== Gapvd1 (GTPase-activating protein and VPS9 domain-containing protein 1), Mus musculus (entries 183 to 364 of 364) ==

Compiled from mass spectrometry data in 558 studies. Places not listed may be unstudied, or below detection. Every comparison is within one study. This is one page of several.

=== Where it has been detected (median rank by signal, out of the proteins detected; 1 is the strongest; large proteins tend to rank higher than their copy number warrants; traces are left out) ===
- KP-1 cells  rank 1900 of 3600 (1 study)
- inhibitory forebrain neurons  rank 2000 of 3800 (1 study)
- ventral tegmental area  rank 1900 of 3200 (1 study)
- left atrium  rank 2400 of 5300 (2 studies)
- ovary  rank 2800 of 6900 (2 studies, 2500 to 3000)
- pancreatic islets  rank 2800 of 7200 (4 studies, 1800 to 3200)
- cardiomyocytes  rank 2500 of 5800 (2 studies, 2100 to 2900)
- cortex  rank 2500 of 5400 (2 studies, 2200 to 2800)
- intestinal organoids  rank 2400 of 5300 (2 studies, 1900 to 3000)
- MII oocytes  rank 2400 of 5200 (2 studies, 2300 to 2500)
- aorta  rank 2200 of 4200 (2 studies, 1900 to 2400)
- mast cells  rank 2700 of 6600 (1 study)
- splenic red pulp macrophages  rank 2700 of 6400 (1 study)
- AML12 cells  rank 2200 of 4100 (3 studies, 2000 to 2400)
- T-cell blasts  rank 2200 of 4100 (1 study)
- heart  rank 2400 of 4800 (16 studies, middle half 2100 to 2700)
- blood plasma  rank 1700 of 2400 (1 study)
- retina  rank 2400 of 4800 (7 studies, 980 to 3100)
- adipose tissue  rank 2800 of 6500 (1 study)
- kidney medullary cells  rank 2200 of 4200 (1 study)
- astrocytes  rank 2900 of 6800 (2 studies, 2800 to 2900)
- glomerular endothelial cells  rank 2200 of 4000 (1 study)
- kidney  rank 2700 of 5900 (17 studies, middle half 1900 to 3000)
- visceral adipose tissue  rank 3300 of 8700 (1 study)
- calvaria  rank 2400 of 4600 (1 study)
- small intestine  rank 2700 of 6000 (2 studies, 2600 to 2900)
- reprogrammed hepatocytes  rank 2200 of 3800 (1 study)
- mixed forebrain culture  rank 2000 of 3300 (1 study)
- right ventricle  rank 2500 of 4900 (3 studies, 2400 to 2700)
- glomerulus  rank 2500 of 5100 (4 studies, 2100 to 3200)
- subcutaneous adipose tissue  rank 2800 of 6200 (2 studies, 2300 to 3300)
- stomach  rank 3100 of 7700 (3 studies, 2600 to 3100)
- full-grown oocytes  rank 2300 of 4200 (1 study)
- cortical cultures  rank 2300 of 4200 (1 study)
- intestine  rank 3200 of 7800 (2 studies, 3100 to 3200)
- large intestine  rank 3100 of 7300 (1 study)
- forearm bone  rank 2900 of 6400 (1 study)
- pluripotent stem cells  rank 3000 of 7000 (1 study)
- left ventricle  rank 2500 of 4900 (4 studies, 2300 to 2700)
- hematopoietic progenitor cells  rank 3000 of 6600 (1 study)
- pelvis  rank 2800 of 6100 (1 study)
- cortical cultures (Mus musculus with Human alphaherpesvirus 1)  rank 2300 of 4100 (1 study)
- spinal cord  rank 2100 of 3500 (3 studies, 1700 to 3200)
- brown adipose tissue  rank 2700 of 5300 (6 studies, 1500 to 3800)
- dorsal root ganglion  rank 3300 of 7900 (3 studies, 3000 to 3700)
- subcutaneous white adipose tissue  rank 2900 of 6100 (3 studies, 2600 to 3000)
- Paneth cells (Mus musculus with Salmonella enterica)  rank 2500 of 4600 (1 study)
- thoracic aorta  rank 3300 of 7900 (1 study)
- lens  rank 2100 of 3000 (2 studies, 1900 to 2200)
- Paneth cells  rank 2500 of 4600 (1 study)
- fetal liver HSPCs  rank 2300 of 3800 (1 study)
- spleen T cells  rank 2200 of 3300 (1 study)
- femur  rank 3000 of 6200 (1 study)
- C2C12 myotubes  rank 2300 of 3800 (3 studies, 1400 to 2400)
- osteoclasts  rank 2200 of 3400 (1 study)
- soleus muscle  rank 2700 of 4900 (4 studies, 2200 to 2900)
- gonadal adipose tissue  rank 3100 of 6400 (1 study)
- kidney tubules  rank 3100 of 6100 (2 studies, 3000 to 3200)
- skeletal muscle  rank 3200 of 6500 (3 studies, 1100 to 3500)
- mesangial cells  rank 2400 of 3500 (1 study)
- colon epithelium (Mus musculus with Citrobacter rodentium)  rank 3200 of 6300 (1 study)
- liver-recruited macrophages  rank 2800 of 4600 (1 study)
- pancreatic cancer cells  rank 3500 of 7100 (1 study)
- blood basophils  rank 2600 of 3700 (1 study)
- cecum  rank 2700 of 4200 (1 study)
- cortical GFP-negative cells  rank 3000 of 4700 (1 study)
- small intestine epithelium  rank 3200 of 4900 (1 study)
- intestinal epithelial cells  rank 4000 of 7300 (1 study)
- calvarial osteoblasts  rank 3200 of 4800 (1 study)
- pancreatic epithelial cells  rank 3400 of 5400 (1 study)

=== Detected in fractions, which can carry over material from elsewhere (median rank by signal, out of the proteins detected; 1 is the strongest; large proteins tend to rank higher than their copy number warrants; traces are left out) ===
- cerebral cortex, synaptoneurosomes  rank 800 of 8600 (1 study)
- C2C12 cells, cytoplasm  rank 860 of 6900 (1 study)
- mesothelial cells, cytosol  rank 770 of 4200 (1 study)
- primary myoblasts, cytoplasm  rank 770 of 3800 (1 study)
- bone marrow neutrophils, neutrophil extracellular traps  rank 900 of 4600 (1 study)
- E0771 LM2 cells, plasma membrane  rank 860 of 3300 (1 study)
- gastrocnemius muscle, soluble fraction  rank 1000 of 4300 (1 study)
- bone marrow, cytoplasm  rank 1400 of 7300 (1 study)
- bone marrow neutrophils, neutrophil extracellular traps (Mus musculus with SFTS virus)  rank 1100 of 4200 (1 study)
- stem cells, chromatin  rank 1100 of 4600 (1 study)
- brain and spinal cord, myelin  rank 1200 of 4400 (1 study)
- small intestinal epithelial cells, cytosol  rank 1400 of 4900 (1 study)
- hippocampus, cytosol  rank 2200 of 7800 (1 study)
- cerebral cortex, cytosol  rank 2300 of 8200 (1 study)

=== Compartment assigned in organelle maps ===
- actin-binding proteins (UniProt gives membrane and endosome)  cortical neurons
- cytoplasm (UniProt gives membrane and endosome)  liver

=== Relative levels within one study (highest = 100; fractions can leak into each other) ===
- spleen 100, thymus 92, lung 35
- BV-2 cells 100, cultured microglia 75, microglia 32
- bone marrow 100, spleen 94, lung 71, brain 65, down to heart 24
- paw skin 100, dorsal spinal cord 39, sciatic nerve 36, dorsal root ganglion 26
- fractions of neural stem cells: cytosol 100, whole 79, nucleus 41
- fractions of 4T1 cells: large extracellular vesicles 100, blebbisomes 79, small extracellular vesicles 73, 2800 g pellet 58, down to motile vesicles 21

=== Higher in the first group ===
- CD8+ T cells from wild-type mice; CD3/CD28 stimulation for 48 h vs not stimulated, Foxk1 knockout: 1.8x (n=4)
- mouse embryonic fibroblasts and early iPSC colonies during reprogramming with Yamanaka factors; day 3 vs day 0 of reprogramming, wild-type: 1.9x (n=3)
- mouse embryonic fibroblasts and early iPSC colonies during reprogramming with Yamanaka factors; day 3 vs day 0 of reprogramming, CYLD-deficient: 1.7x (n=3)
- mouse embryonic stem cells (E14TG2a) differentiated towards epiblast-like cells; 72 h of epiblast-like cell induction vs untreated: 1.6x (n=4)
- mouse E14Tg2a embryonic stem cells; epiblast-like stem cells (72 h) vs 2iL ground state: 1.7x (n=3)
- mouse E14Tg2a embryonic stem cells; 2iL to serum/LIF for 1 day vs 2iL: 1.9x (n=3)
- mouse E14Tg2a embryonic stem cells; 2iL to serum/LIF for 3 days vs 2iL: 1.5x (n=3)
- epididymal visceral white adipose tissue of mice; 8 weeks high-fat diet vs 8 weeks regular chow: 3.7x (n=5)
- epididymal visceral white adipose tissue of mice; 4 weeks high-fat diet then 4 weeks chow vs 8 weeks regular chow: 5.1x (n=5)
- medium conditioned for 24 h by gonadal white adipose tissue adipocytes from high-fat-diet-fed mice; medium from Atg7 knockout adipocytes vs medium from wild type adipocytes, both on high-fat diet: 1.6x (n=4)
- neutrophils differentiated from mouse Hoxb8 cells for 4 days vs mouse Hoxb8 cell-derived progenitors, before differentiation; day 4 neutrophils vs day 0 progenitors, control cells: 1.6x (n=3)
- immortalized bone-marrow-derived macrophages from mice; Pam3CSK4 (100 ng/mL, 6 h) vs untreated: 1.7x (n=3)
- immortalized bone-marrow-derived macrophages from mice; Pam3CSK4 priming then transfected Kdo2-lipid A vs untreated: 1.6x (n=3)
- lung of adult male C57BL/6 mice; LPS plus insulin vs saline control: quantified only in LPS + insulin (n=3)
- oocyte-like cells (mini-oocytes) induced in culture from mouse embryonic stem cells vs fully grown oocytes collected from ovaries of mice; 4F mini-oocytes (day 21) vs in vivo fully grown oocytes: 2.6x (n=3)
- oocyte-like cells (mini-oocytes) induced in culture from mouse embryonic stem cells vs fully grown oocytes collected from ovaries of mice; 8F mini-oocytes (day 21) vs in vivo fully grown oocytes: 2.6x (n=3)
- oocytes isolated from mouse ovaries; postnatal day 15 vs day 10: 1.6x (n=6)
- sorted male germ cells from mouse testis; zygotene vs leptotene spermatocytes: 2x (n=3)

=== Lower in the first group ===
- secreted proteins in concentrated culture supernatant of mouse 9091 pancreatic cancer cells; trametinib plus nintedanib (7 days) vs untreated: 1.5x (n=3)
- C2C12 mouse myoblast cells; Zbed6 knockout vs wild type: 1.8x
- mouse C3H10T1/2 cells; Acly shRNA knockdown vs control: 1.5x (n=3)
- mouse embryonic fibroblasts and early iPSC colonies during reprogramming with Yamanaka factors; CYLD-deficient vs wild-type, day 3 of reprogramming: 1.7x (n=3)
- mouse embryonic fibroblasts and early iPSC colonies during reprogramming with Yamanaka factors; CYLD-deficient vs wild-type, day 4 of reprogramming: 1.6x (n=3)
- mouse MH22a hepatoma cells; tirapazamine-resistant subline (kept in 5 µM tirapazamine) vs parental line: 1.7x (n=3)
- mouse NIH-3T3 fibroblasts; valinomycin with oleic acid vs valinomycin alone: 3.5x (n=3)

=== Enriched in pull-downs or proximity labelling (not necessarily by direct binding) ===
- streptavidin pull-downs of biotinylated proteins from BV-2 mouse microglia expressing TurboID alone vs streptavidin pull-downs of biotinylated proteins from untransduced BV-2 mouse microglia; TurboID-expressing cells vs untransduced cells, both with biotin and PBS: quantified only in TurboID PBS (n=3)
- Strep-Tactin pull-downs from short-term expanded primary CD4+ T cells of mice; CD5-OST pull-down vs wild-type control pull-down, not stimulated: quantified only in CD5 unstimulated (n=3)
- Strep-Tactin pull-downs from short-term expanded primary CD4+ T cells of mice; CD5-OST pull-down vs wild-type control pull-down, anti-CD3 and anti-CD4 stimulation for 30 s: quantified only in CD5 30 s (n=3)
- Strep-Tactin pull-downs from short-term expanded primary CD4+ T cells of mice; CD5-OST pull-down vs wild-type control pull-down, anti-CD3 and anti-CD4 stimulation for 300 s: quantified only in CD5 300 s (n=3)
- anti-GR ChIP pull-downs from mouse embryonic fibroblasts; anti-GR pull-down vs IgG pull-down, in wild-type cells: quantified only in wild-type GR (n=3)
- phagosome lumen proximity-labeling pull-downs from immortalized mouse bone marrow-derived macrophages; HRP-coated E. coli phagosome labeling vs unlabeled E. coli control: quantified only in HRP E. coli (n=3)
- streptavidin pull-downs of biotinylated proteins from mouse im-PSC-C2 pancreatic fibroblasts; BirA*-β-Pix proximity labelling vs BirA* control: quantified only in β-Pix bait (n=3)
- pull-downs with biotinylated peptides from sciatic nerve axoplasm of mice; R3 peptide pull-down vs A3 control peptide pull-down: quantified only in R3 peptide (n=3)

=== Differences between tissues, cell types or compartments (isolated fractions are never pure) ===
- extracellular vesicles from mouse 4T1 breast cancer cells; MoVes vs small EVs: 3.1x lower (n=3)
- extracellular vesicles from mouse 4T1 breast cancer cells; MoVes vs large EVs: 5.4x lower (n=3)
- Mus musculus; brain capillary fraction vs whole brain lysate: 2.2x lower (n=4)
- Mus musculus; dorsal spinal cord vs dorsal root ganglia: 1.5x higher (n=6)
- Mus musculus; kidney vs brain: 1.5x lower (n=2)
- Mus musculus; kidney vs brain: 1.4x lower (n=2)
- mouse neural stem cells; nucleus vs whole cell input: 1.9x lower (n=4)
- mouse neural stem cells; nucleus vs cytosol: 2.4x lower (n=4)

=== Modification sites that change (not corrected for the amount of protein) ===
- S1017 phosphorylation (Q6PAR5): mouse 3T3-L1 adipocytes differentiated in culture; insulin (100 nM, 10 min) vs no insulin, in control cells: 45x higher (n=6)
- S1017 phosphorylation (Q6PAR5): mouse 3T3-L1 adipocytes differentiated in culture; insulin (100 nM, 10 min) vs no insulin, in dexamethasone-treated cells: quantified only in dex insulin (n=4)
- S1017 phosphorylation (Q6PAR5): mouse 3T3-L1 adipocytes differentiated in culture; insulin (100 nM, 10 min) vs no insulin, in antimycin A-treated cells: 6.4x higher (n=4)
- S1017 phosphorylation (Q6PAR5): mouse 3T3-L1 adipocytes differentiated in culture; chronic insulin vs untreated, both insulin-stimulated: 2.1x lower (n=4)
- S1017 phosphorylation (Q6PAR5): Erk1-knockout, Erk2-null mouse embryonic stem cells expressing analogue-sensitive Erk2 Q103A and inducible cRAF-ErT2; 4OHT induction of cRAF-ErT2 (2 h) vs non-induced, both with DMSO: 3.9x higher (n=3)
- S1017 phosphorylation (Q6PAR5): hippocampus of adult male C57BL/6N mice; pilocarpine-induced status epilepticus vs mock treatment, both 4 h after, diazepam given to both: 1.4x higher (n=4)
- S1021 phosphorylation (Q6PAR5): cortex of 4-6 week-old mice; TrkC D240A;D242A knock-in vs wild type: 1.4x higher (n=4)
- S1042 phosphorylation (Q6PAR5): ULK1/ULK2 double knockout mouse embryonic fibroblasts; HBSS starvation (1 h) vs fed DMEM, in ULK1-re-expressing cells: 1.6x higher (n=5)
- S566 and/or S569 phosphorylation (Q6PAR5): mouse NIH3T3 cell clones stably expressing human Erk1; BVD-523 vs no inhibitor, Erk1 R84S, day 3: 1.9x lower (n=3)
- S740 phosphorylation (UID102805): mouse IB10 embryonic stem cells; 1 Gy X-rays vs unirradiated, 5 min after irradiation: 1.9x lower (n=6)
- S740 phosphorylation (UID102805): mouse IB10 embryonic stem cells; 0.1 Gy X-rays vs unirradiated, 4 h after irradiation: 3.3x lower (n=6)
- S740 phosphorylation (UID102805): mouse IB10 embryonic stem cells; 1 Gy X-rays vs unirradiated, 4 h after irradiation: 2.5x lower (n=6)
- S742 phosphorylation (Q6PAR5): mouse embryonic stem cells (E14TG2a) differentiated towards epiblast-like cells; 72 h of epiblast-like cell induction vs untreated: 3.7x higher (n=4)
- S742 phosphorylation (UID102806): mouse IB10 embryonic stem cells; 0.1 Gy X-rays vs unirradiated, 5 min after irradiation: 2.6x lower (n=6)
- S742 phosphorylation (UID102806): mouse IB10 embryonic stem cells; 1 Gy X-rays vs unirradiated, 5 min after irradiation: 2.5x lower (n=6)
- S742 phosphorylation (UID102806): mouse IB10 embryonic stem cells; 0.1 Gy X-rays vs unirradiated, 0.5 h after irradiation: 3.2x lower (n=6)
- S742 phosphorylation (UID102806): mouse IB10 embryonic stem cells; 1 Gy X-rays vs unirradiated, 0.5 h after irradiation: 2.9x lower (n=6); this study has 2 more such comparisons
- S746 phosphorylation (Q6PAR5): mouse 3T3-L1 adipocytes differentiated in culture; insulin (100 nM, 10 min) vs no insulin, in dexamethasone-treated cells: 4.2x higher (n=4)
- S746 phosphorylation (Q6PAR5): mouse 3T3-L1 adipocytes differentiated in culture; chronic insulin vs untreated, both insulin-stimulated: 4.2x lower (n=4)
- S746 phosphorylation (Q6PAR5): mouse 3T3-L1 adipocytes differentiated in culture; dexamethasone vs untreated, both unstimulated: 3.8x lower (n=4)
- S746 phosphorylation (Q6PAR5): mouse embryonic stem cells (E14TG2a) differentiated towards epiblast-like cells; 30 min of epiblast-like cell induction vs untreated: 4.4x higher (n=4)
- S746 phosphorylation (Q6PAR5): mouse embryonic stem cells (E14TG2a) differentiated towards epiblast-like cells; 1 h of epiblast-like cell induction vs untreated: 4.9x higher (n=4)
- S746 phosphorylation (Q6PAR5): mouse NIH3T3 cell clones stably expressing human Erk1; day 3 vs day 1 after plating, Erk1 R84H: 5.1x lower (n=3)
- S758 phosphorylation (Q6PAR5): mouse Ba/F3 pro-B cells expressing JAK2; ruxolitinib and EPO vs EPO alone, wild-type JAK2: 1.7x higher (n=4)
- S758 phosphorylation (Q6PAR5): mouse embryonic stem cells (E14TG2a) differentiated towards epiblast-like cells; 1 h of epiblast-like cell induction vs untreated: 2.8x higher (n=4)
- S758 phosphorylation (Q6PAR5): mouse embryonic stem cells (E14TG2a) differentiated towards epiblast-like cells; 24 h of epiblast-like cell induction vs untreated: 3.4x higher (n=4)
- S758 phosphorylation (Q6PAR5): mouse embryonic stem cells (E14TG2a) differentiated towards epiblast-like cells; 72 h of epiblast-like cell induction vs untreated: 2.9x higher (n=4)
- S758 phosphorylation (Q6PAR5): liver of mice; long-acting glucagon analogue vs vehicle, chow diet: 2.8x lower (n=4)
- S761 phosphorylation (Q6PAR5): mouse 3T3-L1 adipocytes differentiated in culture; insulin (100 nM, 10 min) vs no insulin, in antimycin A-treated cells: 5.8x higher (n=4)
- S791 phosphorylation (Q6PAR5): mouse Ba/F3 pro-B cells expressing JAK2; JAK2 V617F vs wild-type JAK2, both untreated: 2.2x lower (n=4)
- S892 phosphorylation (Q6PAR5): ULK1/ULK2 double knockout mouse embryonic fibroblasts; HBSS starvation (1 h) vs fed DMEM, in ULK1-re-expressing cells: 1.8x higher (n=5)
- S892 phosphorylation (Q6PAR5): hippocampus of adult male C57BL/6N mice; pilocarpine-induced status epilepticus vs mock treatment, both 24 h after, diazepam given to both: 1.7x higher (n=4)
- S900 phosphorylation (Q6PAR5): Erk1-knockout, Erk2-null mouse embryonic stem cells expressing analogue-sensitive Erk2 Q103A and inducible cRAF-ErT2; 4OHT induction of cRAF-ErT2 (2 h) vs non-induced, both with DMSO: 1.4x lower (n=3)
- S902 phosphorylation (Q6PAR5): mouse 3T3-L1 adipocytes differentiated in culture; chronic insulin vs untreated, both insulin-stimulated: 1.7x lower (n=4)
- S902 phosphorylation (Q6PAR5): mouse Ba/F3 pro-B cells expressing JAK2; JAK2 V617F vs wild-type JAK2, both untreated: 2.2x lower (n=4)
- S902 phosphorylation (Q6PAR5): mouse Ba/F3 pro-B cells expressing JAK2; ruxolitinib and EPO vs EPO alone, wild-type JAK2: 1.7x lower (n=4)
- S902 phosphorylation (Q6PAR5): mouse NIH3T3 cell clones stably expressing human Erk1; day 3 vs day 1 after plating, Erk1 R84H: 4.7x lower (n=3)
- S902 phosphorylation (Q6PAR5): mouse NIH3T3 cell clones stably expressing human Erk1; BVD-523 vs no inhibitor, wild-type Erk1, day 3: 6.4x lower (n=3)
- S902 phosphorylation (Q6PAR5): mouse NIH3T3 cell clones stably expressing human Erk1; BVD-523 vs no inhibitor, Erk1 R84S, day 3: 7.1x lower (n=3)
- S914 phosphorylation (Q6PAR5): ULK1/ULK2 double knockout mouse embryonic fibroblasts; HBSS starvation (1 h) vs fed DMEM, in ULK1-re-expressing cells: 1.6x higher (n=5)
- S944 phosphorylation (Q6PAR5): ULK1/ULK2 double knockout mouse embryonic fibroblasts; HBSS starvation (1 h) vs fed DMEM, in ULK1-re-expressing cells: 1.7x higher (n=5)
- S948 phosphorylation (Q6PAR5): ULK1/ULK2 double knockout mouse embryonic fibroblasts; HBSS starvation (1 h) vs fed DMEM, in ULK1-re-expressing cells: 1.5x higher (n=5)
- S964 phosphorylation (Q6PAR5): mouse Ba/F3 pro-B cells expressing JAK2; JAK2 V617F vs wild-type JAK2, both untreated: 1.9x lower (n=4)
- S964 phosphorylation (Q6PAR5): ULK1/ULK2 double knockout mouse embryonic fibroblasts; HBSS starvation (1 h) vs fed DMEM, in ULK1-re-expressing cells: 1.5x higher (n=5)
- T747 phosphorylation (Q6PAR5): mouse Ba/F3 pro-B cells expressing JAK2; JAK2 V617F vs wild-type JAK2, both untreated: quantified only in WT untreated (n=4)
- T762 phosphorylation (Q6PAR5): mouse embryonic stem cells (E14TG2a) differentiated towards epiblast-like cells; 30 min of epiblast-like cell induction vs untreated: 4x higher (n=4)
- T762 phosphorylation (Q6PAR5): mouse embryonic stem cells (E14TG2a) differentiated towards epiblast-like cells; 1 h of epiblast-like cell induction vs untreated: 5.9x higher (n=4)
- T762 phosphorylation (Q6PAR5): mouse embryonic stem cells (E14TG2a) differentiated towards epiblast-like cells; 24 h of epiblast-like cell induction vs untreated: 3.7x higher (n=4)
- T762 phosphorylation (Q6PAR5): mouse embryonic stem cells (E14TG2a) differentiated towards epiblast-like cells; 72 h of epiblast-like cell induction vs untreated: 11x higher (n=4)